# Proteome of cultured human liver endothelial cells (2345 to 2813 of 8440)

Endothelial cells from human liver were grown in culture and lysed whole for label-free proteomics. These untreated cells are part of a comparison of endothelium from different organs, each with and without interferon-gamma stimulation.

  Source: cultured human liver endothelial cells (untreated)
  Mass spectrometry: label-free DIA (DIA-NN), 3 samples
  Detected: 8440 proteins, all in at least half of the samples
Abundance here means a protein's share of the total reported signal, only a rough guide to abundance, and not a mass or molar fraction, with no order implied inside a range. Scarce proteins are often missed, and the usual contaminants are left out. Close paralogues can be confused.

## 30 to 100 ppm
Symbol,Accession,Protein
AASDHPPT,Q9NRN7,L-aminoadipate-semialdehyde dehydrogenase-phosphopantetheinyl transferase
ABCC1,P33527,Multidrug resistance-associated protein 1
ABHD12,Q8N2K0,Lysophosphatidylserine lipase ABHD12
ACTBL2,Q562R1,Beta-actin-like protein 2
ACTR10,Q9NZ32,Actin-related protein 10
ACYP1,P07311,Acylphosphatase-1
ADAM9,Q13443,Disintegrin and metalloproteinase domain-containing protein 9
ADI1,Q9BV57,Acireductone dioxygenase
AGFG1,P52594,Arf-GAP domain and FG repeat-containing protein 1
AKR1C2/AKR1C1,P52895,Aldo-keto reductase family 1 member C2
AKT1S1,Q96B36,Proline-rich AKT1 substrate 1
ALAD,P13716,Delta-aminolevulinic acid dehydratase
ALDH16A1,Q8IZ83,Aldehyde dehydrogenase family 16 member A1
ANP32E,Q9BTT0,Acidic leucine-rich nuclear phosphoprotein 32 family member E
AP1G2,O75843,AP-1 complex subunit gamma-like 2
ARAP3,Q8WWN8,"Arf-GAP with Rho-GAP domain, ANK repeat and PH domain-containing protein 3"
ARFGAP1,Q8N6T3,ADP-ribosylation factor GTPase-activating protein 1
ARFGAP2,Q8N6H7,ADP-ribosylation factor GTPase-activating protein 2
ARHGAP29,Q52LW3,Rho GTPase-activating protein 29
ARHGEF7,Q14155,Rho guanine nucleotide exchange factor 7
ARIH1,Q9Y4X5,E3 ubiquitin-protein ligase ARIH1
ARL2,P36404,ADP-ribosylation factor-like protein 2
ARL6IP6,Q8N6S5,ADP-ribosylation factor-like protein 6-interacting protein 6
ARMCX3,Q9UH62,Armadillo repeat-containing X-linked protein 3
ARSB,P15848,Arylsulfatase B
ASPSCR1,Q9BZE9,Tether containing UBX domain for GLUT4
ATG3,Q9NT62,Ubiquitin-like-conjugating enzyme ATG3
ATG4B,Q9Y4P1,Cysteine protease ATG4B
ATP13A1,Q9HD20,Endoplasmic reticulum transmembrane helix translocase
ATP6V0A1,Q93050,V-type proton ATPase 116 kDa subunit a 1
ATP6V1H,Q9UI12,V-type proton ATPase subunit H
ATXN2,Q99700,Ataxin-2
BABAM2,Q9NXR7,BRISC and BRCA1-A complex member 2
BCAP29,Q9UHQ4,B-cell receptor-associated protein 29
BCR,P11274,Breakpoint cluster region protein
BDH2,Q9BUT1,Dehydrogenase/reductase SDR family member 6
BET1L,Q9NYM9,BET1-like protein
BICD2,Q8TD16,Protein bicaudal D homolog 2
BMS1,Q14692,Ribosome biogenesis protein BMS1 homolog
BPGM,P07738,Bisphosphoglycerate mutase
BPNT2,Q9NX62,"Golgi-resident adenosine 3',5'-bisphosphate 3'-phosphatase"
BRK1,Q8WUW1,Protein BRICK1
BST1,Q10588,ADP-ribosyl cyclase/cyclic ADP-ribose hydrolase 2
C8orf82,Q6P1X6,UPF0598 protein C8orf82
CAMK2G,Q13555,Calcium/calmodulin-dependent protein kinase type II subunit gamma
CBFB,Q13951,Core-binding factor subunit beta
CCDC93,Q567U6,Coiled-coil domain-containing protein 93
CCNK,O75909,Cyclin-K
CCNY,Q8ND76,Cyclin-Y
CCS,O14618,Copper chaperone for superoxide dismutase
CD2AP,Q9Y5K6,CD2-associated protein
CDC42BPB,Q9Y5S2,Serine/threonine-protein kinase MRCK beta
CDK11B/CDK11A,P21127,Cyclin-dependent kinase 11B
CEMIP2,Q9UHN6,Cell surface hyaluronidase CEMIP2
CETN2,P41208,Centrin-2
CFAP20,Q9Y6A4,Cilia- and flagella-associated protein 20
CGNL1,Q0VF96,Cingulin-like protein 1
CHID1,Q9BWS9,Chitinase domain-containing protein 1
CHMP4A,Q9BY43,Charged multivesicular body protein 4a
CHMP6,Q96FZ7,Charged multivesicular body protein 6
CHP1,Q99653,Calcineurin B homologous protein 1
CHTOP,Q9Y3Y2,Chromatin target of PRMT1 protein
CLIP1,P30622,CAP-Gly domain-containing linker protein 1
CNOT2,Q9NZN8,CCR4-NOT transcription complex subunit 2
CNOT3,O75175,CCR4-NOT transcription complex subunit 3
CNPY4,Q8N129,Protein canopy homolog 4
CNTNAP3B/CNTNAP3,Q96NU0,Contactin-associated protein-like 3B
COMMD1,Q8N668,COMM domain-containing protein 1
COMMD10,Q9Y6G5,COMM domain-containing protein 10
COPS7B,Q9H9Q2,COP9 signalosome complex subunit 7b
CPQ,Q9Y646,Carboxypeptidase Q
CPSF3,Q9UKF6,Cleavage and polyadenylation specificity factor subunit 3
CPSF7,Q8N684,Cleavage and polyadenylation specificity factor subunit 7
CRAT,P43155,Carnitine O-acetyltransferase
CRELD1,Q96HD1,Protein disulfide isomerase CRELD1
CRYGC,P07315,Gamma-crystallin C
CSNK1G2/CSNK1G1/CSNK1G3,P78368,Casein kinase I isoform gamma-2
CSNK2A2,P19784,Casein kinase II subunit alpha'
CTBP1,Q13363,C-terminal-binding protein 1
CTIF,O43310,CBP80/20-dependent translation initiation factor
CXADR,P78310,Coxsackievirus and adenovirus receptor
CXCL11,O14625,C-X-C motif chemokine 11
DAG1,Q14118,Dystroglycan 1
DAPK3,O43293,Death-associated protein kinase 3
DBT,P11182,"Lipoamide acyltransferase component of branched-chain alpha-keto acid dehydrogenase complex, mitochondrial"
DCTN5,Q9BTE1,Dynactin subunit 5
DDB2,Q92466,DNA damage-binding protein 2
DDI2,Q5TDH0,Protein DDI1 homolog 2
DDRGK1,Q96HY6,DDRGK domain-containing protein 1
DDX18,Q9NVP1,ATP-dependent RNA helicase DDX18
DDX27,Q96GQ7,Probable ATP-dependent RNA helicase DDX27
DERA,Q9Y315,Deoxyribose-phosphate aldolase
DERPC,P0CG12,Decreased expression in renal and prostate cancer protein
DFFA,O00273,DNA fragmentation factor subunit alpha
DGKA,P23743,Diacylglycerol kinase alpha
DHRS1,Q96LJ7,Dehydrogenase/reductase SDR family member 1
DHRS4,Q9BTZ2,Dehydrogenase/reductase SDR family member 4
DHX30,Q7L2E3,ATP-dependent RNA helicase DHX30
DIAPH2,O60879,Protein diaphanous homolog 2
DLG1,Q12959,Disks large homolog 1
DNAH9,Q9NYC9,Dynein axonemal heavy chain 9
DNAJA3,Q96EY1,"DnaJ homolog subfamily A member 3, mitochondrial"
DNAJC7,Q99615,DnaJ homolog subfamily C member 7
DNAJC9,Q8WXX5,DnaJ homolog subfamily C member 9
DNM3,Q9UQ16,Dynamin-3
DOCK1,Q14185,Dedicator of cytokinesis protein 1
DOCK6,Q96HP0,Dedicator of cytokinesis protein 6
DOCK7,Q96N67,Dedicator of cytokinesis protein 7
DPY30,Q9C005,Protein dpy-30 homolog
DST,Q03001,Dystonin
DTD1,Q8TEA8,D-aminoacyl-tRNA deacylase 1
DUT,P33316,"Deoxyuridine 5'-triphosphate nucleotidohydrolase, mitochondrial"
EBNA1BP2,Q99848,Probable rRNA-processing protein EBP2
ECHDC1,Q9NTX5,Ethylmalonyl-CoA decarboxylase
EDC4,Q6P2E9,Enhancer of mRNA-decapping protein 4
EFNB1,P98172,Ephrin-B1
EGLN1,Q9GZT9,Egl nine homolog 1
EIF2B1,Q14232,Translation initiation factor eIF2B subunit alpha
EIF2B4,Q9UI10,Translation initiation factor eIF2B subunit delta
EIF2B5,Q13144,Translation initiation factor eIF2B subunit epsilon
EIF3M,Q7L2H7,Eukaryotic translation initiation factor 3 subunit M
EIF4E2,O60573,Eukaryotic translation initiation factor 4E type 2
EMC3,Q9P0I2,ER membrane protein complex subunit 3
EMC4,Q5J8M3,ER membrane protein complex subunit 4
EMC6,Q9BV81,ER membrane protein complex subunit 6
EML4,Q9HC35,Echinoderm microtubule-associated protein-like 4
EMP3,P54852,Epithelial membrane protein 3
EPHB4,P54760,Ephrin type-B receptor 4
EPN1,Q9Y6I3,Epsin-1
EPS8,Q12929,Epidermal growth factor receptor kinase substrate 8
ERG,P11308,Transcriptional regulator ERG
EXOC8,Q8IYI6,Exocyst complex component 8
FAHD2B/FAHD2A,Q6P2I3,"Oxaloacetate tautomerase FAHD2B, mitochondrial"
FAM136A,Q96C01,Protein FAM136A
FAM241A,Q8N8J7,Uncharacterized protein FAM241A
FAM50A,Q14320,Protein FAM50A
FBLL1/FBL,A6NHQ2,RNA 2'-O-methyltransferase FBLL1
FGD5,Q6ZNL6,"FYVE, RhoGEF and PH domain-containing protein 5"
FGF2,P09038,Fibroblast growth factor 2
FHIP2A,Q5W0V3,FHF complex subunit HOOK interacting protein 2A
FKBP14,Q9NWM8,Peptidyl-prolyl cis-trans isomerase FKBP14
FLI1,Q01543,Friend leukemia integration 1 transcription factor
FMNL3,Q8IVF7,Formin-like protein 3
FN3KRP,Q9HA64,Ketosamine-3-kinase
FNBP1L,Q5T0N5,Formin-binding protein 1-like
FNDC3A,Q9Y2H6,Fibronectin type-III domain-containing protein 3A
FTSJ3,Q8IY81,pre-rRNA 2'-O-ribose RNA methyltransferase FTSJ3
FUCA2,Q9BTY2,Plasma alpha-L-fucosidase
FUNDC2,Q9BWH2,FUN14 domain-containing protein 2
FYCO1,Q9BQS8,FYVE and coiled-coil domain-containing protein 1
GAK,O14976,Cyclin-G-associated kinase
GAMT,Q14353,Guanidinoacetate N-methyltransferase
GBP1,P32455,Guanylate-binding protein 1
GBP2,P32456,Guanylate-binding protein 2
GCLM,P48507,Glutamate--cysteine ligase regulatory subunit
GCSH,P23434,"Glycine cleavage system H protein, mitochondrial"
GET4,Q7L5D6,Golgi to ER traffic protein 4 homolog
GIGYF2,Q6Y7W6,GRB10-interacting GYF protein 2
GIMAP1,Q8WWP7,GTPase IMAP family member 1
GIPC1,O14908,PDZ domain-containing protein GIPC1
GIT1,Q9Y2X7,ARF GTPase-activating protein GIT1
GJA1,P17302,Gap junction alpha-1 protein
GLMP,Q8WWB7,Glycosylated lysosomal membrane protein
GLRX5,Q86SX6,"Glutaredoxin-related protein 5, mitochondrial"
GNA13,Q14344,Guanine nucleotide-binding protein subunit alpha-13
GNA14,O95837,Guanine nucleotide-binding protein subunit alpha-14
GNB4,Q9HAV0,Guanine nucleotide-binding protein subunit beta-4
GNPNAT1,Q96EK6,Glucosamine 6-phosphate N-acetyltransferase
GOLGA3,Q08378,Golgin subfamily A member 3
GOLIM4,O00461,Golgi integral membrane protein 4
GOSR1,O95249,Golgi SNAP receptor complex member 1
GRWD1,Q9BQ67,Glutamate-rich WD repeat-containing protein 1
GSDME,O60443,Gasdermin-E
GSK3B,P49841,Glycogen synthase kinase-3 beta
GUF1,Q8N442,"Translation factor GUF1, mitochondrial"
GUK1,Q16774,Guanylate kinase
HDGFL2,Q7Z4V5,Hepatoma-derived growth factor-related protein 2
HDHD5,Q9BXW7,Haloacid dehalogenase-like hydrolase domain-containing 5
HEATR1,Q9H583,HEAT repeat-containing protein 1
HECTD3,Q5T447,E3 ubiquitin-protein ligase HECTD3
HINT2,Q9BX68,Adenosine 5'-monophosphoramidase HINT2
HIP1,O00291,Huntingtin-interacting protein 1
HMGCL,P35914,"Hydroxymethylglutaryl-CoA lyase, mitochondrial"
HOOK3,Q86VS8,Protein Hook homolog 3
HS1BP3,Q53T59,HCLS1-binding protein 3
HSBP1,O75506,Heat shock factor-binding protein 1
HSPA13,P48723,Heat shock 70 kDa protein 13
HSPB8,Q9UJY1,Heat shock protein beta-8
IDUA,P35475,Alpha-L-iduronidase
IFT27,Q9BW83,Intraflagellar transport protein 27 homolog
IK,Q13123,Protein Red
ILKAP,Q9H0C8,Integrin-linked kinase-associated serine/threonine phosphatase 2C
INPP5D,Q92835,"Phosphatidylinositol 3,4,5-trisphosphate 5-phosphatase 1"
INTS1,Q8N201,Integrator complex subunit 1
IRAK3,Q9Y616,Interleukin-1 receptor-associated kinase 3
ISOC1,Q96CN7,Isochorismatase domain-containing protein 1
ITGA11,Q9UKX5,Integrin alpha-11
ITPR3,Q14573,"Inositol 1,4,5-trisphosphate-gated calcium channel ITPR3"
JAM3,Q9BX67,Junctional adhesion molecule C
KGD4,P82909,Alpha-ketoglutarate dehydrogenase component 4
KIF13A,Q9H1H9,Kinesin-like protein KIF13A
LACTB,P83111,"Serine beta-lactamase-like protein LACTB, mitochondrial"
LAMB2,P55268,Laminin subunit beta-2
LCMT1,Q9UIC8,Leucine carboxyl methyltransferase 1
LDAH,Q9H6V9,Lipid droplet-associated hydrolase
LIMCH1,Q9UPQ0,LIM and calponin homology domains-containing protein 1
LIN7C,Q9NUP9,Protein lin-7 homolog C
LMF2,Q9BU23,Lipase maturation factor 2
LRRC8A,Q8IWT6,Volume-regulated anion channel subunit LRRC8A
LRRFIP1,Q32MZ4,Leucine-rich repeat flightless-interacting protein 1
LUC7L3,O95232,Luc7-like protein 3
LYVE1,Q9Y5Y7,Lymphatic vessel endothelial hyaluronic acid receptor 1
MAN2B2,Q9Y2E5,Epididymis-specific alpha-mannosidase
MAP2K2,P36507,Dual specificity mitogen-activated protein kinase kinase 2
MAP2K3,P46734,Dual specificity mitogen-activated protein kinase kinase 3
MAP7D1,Q3KQU3,MAP7 domain-containing protein 1
MAPK14,Q16539,Mitogen-activated protein kinase 14
MAPRE2,Q15555,Microtubule-associated protein RP/EB family member 2
MARVELD1,Q9BSK0,MARVEL domain-containing protein 1
MCCC2,Q9HCC0,"Methylcrotonoyl-CoA carboxylase beta chain, mitochondrial"
MCM3,P25205,DNA replication licensing factor MCM3
MCM5,P33992,DNA replication licensing factor MCM5
MCRIP1,C9JLW8,Mapk-regulated corepressor-interacting protein 1
MEAK7,Q6P9B6,MTOR-associated protein MEAK7
MGAT1,P26572,"Alpha-1,3-mannosyl-glycoprotein 2-beta-N-acetylglucosaminyltransferase"
MICAL1,Q8TDZ2,[F-actin]-monooxygenase MICAL1
MICAL3,Q7RTP6,[F-actin]-monooxygenase MICAL3
MICOS10,Q5TGZ0,MICOS complex subunit MIC10
MPRIP,Q6WCQ1,Myosin phosphatase Rho-interacting protein
MPZL1,O95297,Myelin protein zero-like protein 1
MRC2,Q9UBG0,C-type mannose receptor 2
MRPL1,Q9BYD6,Large ribosomal subunit protein uL1m
MRPL13,Q9BYD1,Large ribosomal subunit protein uL13m
MRPL16,Q9NX20,Large ribosomal subunit protein uL16m
MRPL19,P49406,Large ribosomal subunit protein bL19m
MRPL23,Q16540,Large ribosomal subunit protein uL23m
MRPL39,Q9NYK5,Large ribosomal subunit protein mL39
MRPL41,Q8IXM3,Large ribosomal subunit protein mL41
MRPL43,Q8N983,Large ribosomal subunit protein mL43
MRPL46,Q9H2W6,Large ribosomal subunit protein mL46
MRPL47,Q9HD33,Large ribosomal subunit protein uL29m
MRPL54,Q6P161,Large ribosomal subunit protein mL54
MRPL58,Q14197,Large ribosomal subunit protein mL62
MRPS10,P82664,Small ribosomal subunit protein uS10m
MRPS16,Q9Y3D3,Small ribosomal subunit protein bS16m
MRPS2,Q9Y399,Small ribosomal subunit protein uS2m
MRPS22,P82650,Small ribosomal subunit protein mS22
MRPS25,P82663,Small ribosomal subunit protein mS25
MRTO4,Q9UKD2,mRNA turnover protein 4 homolog
MT-ND1,P03886,NADH-ubiquinone oxidoreductase chain 1
MTMR6,Q9Y217,"Phosphatidylinositol-3,5-bisphosphate 3-phosphatase MTMR6"
MTOR,P42345,Serine/threonine-protein kinase mTOR
MTREX,P42285,Exosome RNA helicase MTR4
MTX2,O75431,Metaxin-2
MYLK,Q15746,"Myosin light chain kinase, smooth muscle"
MYO5A,Q9Y4I1,Unconventional myosin-Va
NBAS,A2RRP1,NBAS subunit of NRZ tethering complex
NDC80,O14777,Kinetochore protein NDC80 homolog
NDUFS4,O43181,"NADH dehydrogenase [ubiquinone] iron-sulfur protein 4, mitochondrial"
NDUFS6,O75380,"NADH dehydrogenase [ubiquinone] iron-sulfur protein 6, mitochondrial"
NEK9,Q8TD19,Serine/threonine-protein kinase Nek9
NEMF,O60524,Ribosome quality control complex subunit NEMF
NFKB1,P19838,Nuclear factor NF-kappa-B p105 subunit
NHLRC2,Q8NBF2,NHL repeat-containing protein 2
NHSL2,Q5HYW2,NHS-like protein 2
NIT1,Q86X76,Deaminated glutathione amidase
NOC2L,Q9Y3T9,Nucleolar complex protein 2 homolog
NOL10,Q9BSC4,Nucleolar protein 10
NOP10,Q9NPE3,H/ACA ribonucleoprotein complex subunit 3
NOP16,Q9Y3C1,Nucleolar protein 16
NPEPL1,Q8NDH3,Probable aminopeptidase NPEPL1
NQO2,P16083,Ribosyldihydronicotinamide dehydrogenase [quinone]
NRBP1,Q9UHY1,Nuclear receptor-binding protein
NUDT14,O95848,Uridine diphosphate glucose pyrophosphatase NUDT14
NUDT16,Q96DE0,U8 snoRNA-decapping enzyme
NUDT9,Q9BW91,"ADP-ribose pyrophosphatase, mitochondrial"
NUMA1,Q14980,Nuclear mitotic apparatus protein 1
NUP107,P57740,Nuclear pore complex protein Nup107
NUP133,Q8WUM0,Nuclear pore complex protein Nup133
NUP153,P49790,Nuclear pore complex protein Nup153
NUP155,O75694,Nuclear pore complex protein Nup155
NUP160,Q12769,Nuclear pore complex protein Nup160
NUP62,P37198,Nuclear pore glycoprotein p62
NUP88,Q99567,Nuclear pore complex protein Nup88
OGA,O60502,Protein O-GlcNAcase
OGFR,Q9NZT2,Opioid growth factor receptor
OPA1,O60313,"Dynamin-like GTPase OPA1, mitochondrial"
OSBPL8,Q9BZF1,Oxysterol-binding protein-related protein 8
PACC1,Q9H813,Proton-activated chloride channel
PACS1,Q6VY07,Phosphofurin acidic cluster sorting protein 1
PAK4,O96013,Serine/threonine-protein kinase PAK 4
PALLD,Q8WX93,Palladin
PALS2,Q9NZW5,Protein PALS2
PCCB,P05166,"Propionyl-CoA carboxylase beta chain, mitochondrial"
PCDH1,Q08174,Protocadherin-1
PDCD10,Q9BUL8,Programmed cell death protein 10
PDCD11,Q14690,Protein RRP5 homolog
PDE2A,O00408,"cGMP-dependent 3',5'-cyclic phosphodiesterase"
PDPR,Q8NCN5,"Pyruvate dehydrogenase phosphatase regulatory subunit, mitochondrial"
PGGT1B,P53609,Geranylgeranyl transferase type-1 subunit beta
PHF5A,Q7RTV0,PHD finger-like domain-containing protein 5A
PIEZO1,Q92508,Piezo-type mechanosensitive ion channel component 1
PIGT,Q969N2,GPI-anchor transamidase component PIGT
PKIG,Q9Y2B9,cAMP-dependent protein kinase inhibitor gamma
PLA2G15,Q8NCC3,Lysosomal phospholipase A and acyltransferase
PLAA,Q9Y263,Phospholipase A-2-activating protein
PLAUR,Q03405,Urokinase plasminogen activator surface receptor
PLD1,Q13393,Phospholipase D1
PLEKHO2,Q8TD55,Pleckstrin homology domain-containing family O member 2
PMPCA,Q10713,Mitochondrial-processing peptidase subunit alpha
PMPCB,O75439,Mitochondrial-processing peptidase subunit beta
PNPLA6,Q8IY17,Patatin-like phospholipase domain-containing protein 6
PNPT1,Q8TCS8,"Polyribonucleotide nucleotidyltransferase 1, mitochondrial"
POLR2A,P24928,DNA-directed RNA polymerase II subunit RPB1
POLR2D,O15514,DNA-directed RNA polymerase II subunit RPB4
POLR2E,P19388,"DNA-directed RNA polymerases I, II, and III subunit RPABC1"
POLR2L,P62875,"DNA-directed RNA polymerases I, II, and III subunit RPABC5"
PPCS,Q9HAB8,Phosphopantothenate--cysteine ligase
PPL,O60437,Periplakin
PPP1R13L,Q8WUF5,RelA-associated inhibitor
PPP2R5E,Q16537,Serine/threonine-protein phosphatase 2A 56 kDa regulatory subunit epsilon isoform
PPP6C,O00743,Serine/threonine-protein phosphatase 6 catalytic subunit
PPP6R3,Q5H9R7,Serine/threonine-protein phosphatase 6 regulatory subunit 3
PREX1,Q8TCU6,"Phosphatidylinositol 3,4,5-trisphosphate-dependent Rac exchanger 1 protein"
PRKAR2B,P31323,cAMP-dependent protein kinase type II-beta regulatory subunit
PRKRA,O75569,Interferon-inducible double-stranded RNA-dependent protein kinase activator A
PRPF4,O43172,U4/U6 small nuclear ribonucleoprotein Prp4
PSIP1,O75475,PC4 and SFRS1-interacting protein
PSMD10,O75832,26S proteasome non-ATPase regulatory subunit 10
PSMG1,O95456,Proteasome assembly chaperone 1
PSPH,P78330,Phosphoserine phosphatase
PTPN23,Q9H3S7,Tyrosine-protein phosphatase non-receptor type 23
PTPRE,P23469,Receptor-type tyrosine-protein phosphatase epsilon
PUDP,Q08623,Pseudouridine-5'-phosphatase
PURB,Q96QR8,Transcriptional regulator protein Pur-beta
QSOX2,Q6ZRP7,Sulfhydryl oxidase 2
QTRT1,Q9BXR0,Queuine tRNA-ribosyltransferase catalytic subunit 1
RAB28,P51157,Ras-related protein Rab-28
RAB33B,Q9H082,Ras-related protein Rab-33B
RAB3GAP1,Q15042,Rab3 GTPase-activating protein catalytic subunit
RAE1,P78406,mRNA export factor RAE1
RAVER1,Q8IY67,Ribonucleoprotein PTB-binding 1
RBMS2,Q15434,"RNA-binding motif, single-stranded-interacting protein 2"
RNF168,Q8IYW5,E3 ubiquitin-protein ligase RNF168
RNF181,Q9P0P0,E3 ubiquitin-protein ligase RNF181
RNF213,Q63HN8,E3 ubiquitin-protein ligase RNF213
ROCK2,O75116,Rho-associated protein kinase 2
RP2,O75695,Protein XRP2
RPA3,P35244,Replication protein A 14 kDa subunit
RPP30,P78346,Ribonuclease P protein subunit p30
RRAGB/RRAGA,Q5VZM2,Ras-related GTP-binding protein B
RRAS2,P62070,Ras-related protein R-Ras2
RRM2B,Q7LG56,Ribonucleoside-diphosphate reductase subunit M2 B
RRP12,Q5JTH9,RRP12-like protein
RRS1,Q15050,Ribosome biogenesis regulatory protein homolog
S1PR1,P21453,Sphingosine 1-phosphate receptor 1
SAFB2,Q14151,Scaffold attachment factor B2
SAMHD1,Q9Y3Z3,Deoxynucleoside triphosphate triphosphohydrolase SAMHD1
SART1,O43290,U4/U6.U5 tri-snRNP-associated protein 1
SCLY,Q96I15,Selenocysteine lyase
SCPEP1,Q9HB40,Retinoid-inducible serine carboxypeptidase
SCYL1,Q96KG9,N-terminal kinase-like protein
SDF2L1,Q9HCN8,Stromal cell-derived factor 2-like protein 1
SEL1L,Q9UBV2,Protein sel-1 homolog 1
SELENOH,Q8IZQ5,Selenoprotein H
SELENON,Q9NZV5,Selenoprotein N
SEPTIN6,Q14141,Septin-6
SH3GLB2,Q9NR46,Endophilin-B2
SH3KBP1,Q96B97,SH3 domain-containing kinase-binding protein 1
SHC1,P29353,SHC-transforming protein 1
SHOC2,Q9UQ13,Leucine-rich repeat protein SHOC-2
SIPA1,Q96FS4,Signal-induced proliferation-associated protein 1
SLC12A9,Q9BXP2,Solute carrier family 12 member 9
SLC17A5,Q9NRA2,Sialin
SLC25A4,P12235,ADP/ATP translocase 1
SLC29A1,Q99808,Equilibrative nucleoside transporter 1
SLC2A1,P11166,"Solute carrier family 2, facilitated glucose transporter member 1"
SLC33A1,O00400,Acetyl-coenzyme A transporter 1
SMPD1,P17405,Sphingomyelin phosphodiesterase
SNAP91/PICALM,O60641,Clathrin coat assembly protein AP180
SNAPIN,O95295,SNARE-associated protein Snapin
SNRK,Q9NRH2,SNF-related serine/threonine-protein kinase
SNX5,Q9Y5X3,Sorting nexin-5
SPAG9,O60271,C-Jun-amino-terminal kinase-interacting protein 4
SPECC1L,Q69YQ0,Cytospin-A
SQSTM1,Q13501,Sequestosome-1
SRGN,P10124,Serglycin
SRP54,P61011,Signal recognition particle subunit SRP54
SRP72,O76094,Signal recognition particle subunit SRP72
SSH1,Q8WYL5,Protein phosphatase Slingshot homolog 1
STAM,Q92783,Signal transducing adapter molecule 1
STAM2,O75886,Signal transducing adapter molecule 2
STUB1,Q9UNE7,E3 ubiquitin-protein ligase CHIP
STX4,Q12846,Syntaxin-4
SUPT4H1,P63272,Transcription elongation factor SPT4
SYNE3,Q6ZMZ3,Nesprin-3
SYNJ2BP,P57105,Synaptojanin-2-binding protein
TACC1,O75410,Transforming acidic coiled-coil-containing protein 1
TANC1,Q9C0D5,Protein TANC1
TAOK3,Q9H2K8,Serine/threonine-protein kinase TAO3
TAP1,Q03518,Antigen peptide transporter 1
TBC1D13,Q9NVG8,TBC1 domain family member 13
TBC1D22A,Q8WUA7,TBC1 domain family member 22A
TBC1D4,O60343,TBC1 domain family member 4
TBCD,Q9BTW9,Tubulin-specific chaperone D
TBL2,Q9Y4P3,Transducin beta-like protein 2
TCAF2,A6NFQ2,TRPM8 channel-associated factor 2
TCEA1,P23193,Transcription elongation factor A protein 1
TCOF1,Q13428,Treacle protein
TEX264,Q9Y6I9,Testis-expressed protein 264
TGFB1,P01137,Transforming growth factor beta-1 proprotein
TGFBR2,P37173,TGF-beta receptor type-2
THSD4,Q6ZMP0,Thrombospondin type-1 domain-containing protein 4
TIMM50,Q3ZCQ8,Mitochondrial import inner membrane translocase subunit TIM50
TKFC,Q3LXA3,Triokinase/FMN cyclase
TM9SF1,O15321,Transmembrane 9 superfamily member 1
TMBIM1,Q969X1,Protein lifeguard 3
TMBIM6,P55061,Bax inhibitor 1
TMED3,Q9Y3Q3,Transmembrane emp24 domain-containing protein 3
TMEM126A,Q9H061,Transmembrane protein 126A
TMEM87A,Q8NBN3,Transmembrane protein 87A
TMT1A,Q9H8H3,Thiol S-methyltransferase TMT1A
TNFAIP2,Q03169,Tumor necrosis factor alpha-induced protein 2
TNFSF4,P23510,Tumor necrosis factor ligand superfamily member 4
TNPO3,Q9Y5L0,Transportin-3
TOM1,O60784,Target of Myb1 membrane trafficking protein
TOM1L2,Q6ZVM7,TOM1-like protein 2
TOMM34,Q15785,Mitochondrial import receptor subunit TOM34
TOP2B,Q02880,DNA topoisomerase 2-beta
TP53I11,O14683,Tumor protein p53-inducible protein 11
TP53RK,Q96S44,EKC/KEOPS complex subunit TP53RK
TRMT10C,Q7L0Y3,tRNA methyltransferase 10 homolog C
TSPAN9,O75954,Tetraspanin-9
TUT4,Q5TAX3,Terminal uridylyltransferase 4
U2SURP,O15042,U2 snRNP-associated SURP motif-containing protein
UACA,Q9BZF9,Uveal autoantigen with coiled-coil domains and ankyrin repeats
UBE2G2,P60604,Ubiquitin-conjugating enzyme E2 G2
UBE2L6,O14933,Ubiquitin/ISG15-conjugating enzyme E2 L6
UBE2R2,Q712K3,Ubiquitin-conjugating enzyme E2 R2
UBE3C,Q15386,Ubiquitin-protein ligase E3C
UBTD2/UBTD1,Q8WUN7,Ubiquitin domain-containing protein 2
UBXN4,Q92575,UBX domain-containing protein 4
UHRF2,Q96PU4,E3 ubiquitin-protein ligase UHRF2
UMPS,P11172,Uridine 5'-monophosphate synthase
UNC119,Q13432,Protein unc-119 homolog A
VAC14,Q08AM6,Protein VAC14 homolog
VAMP7,P51809,Vesicle-associated membrane protein 7
VMP1,Q96GC9,Vacuole membrane protein 1
VPS11,Q9H270,Vacuolar protein sorting-associated protein 11 homolog
VPS18,Q9P253,Vacuolar protein sorting-associated protein 18 homolog
VPS25,Q9BRG1,Vacuolar protein-sorting-associated protein 25
VPS37A,Q8NEZ2,Vacuolar protein sorting-associated protein 37A
VRK1,Q99986,Serine/threonine-protein kinase VRK1
VTI1B,Q9UEU0,Vesicle transport through interaction with t-SNAREs homolog 1B
WASH3P/WASH2P,C4AMC7,Putative WAS protein family homolog 3
WASHC3,Q9Y3C0,WASH complex subunit 3
WASL,O00401,Actin nucleation-promoting factor WASL
WBP11,Q9Y2W2,WW domain-binding protein 11
WBP2,Q969T9,WW domain-binding protein 2
WDR18,Q9BV38,WD repeat-containing protein 18
XRCC1,P18887,DNA repair protein XRCC1
YARS2,Q9Y2Z4,"Tyrosine--tRNA ligase, mitochondrial"
YIF1B,Q5BJH7,Protein YIF1B
YIPF4,Q9BSR8,Protein YIPF4
YTHDF2,Q9Y5A9,YTH domain-containing family protein 2
ZC3H15,Q8WU90,Zinc finger CCCH domain-containing protein 15
ZC3HAV1L,Q96H79,Zinc finger CCCH-type antiviral protein 1-like
ZNF185,O15231,Zinc finger protein 185
ZNF428,Q96B54,Zinc finger protein 428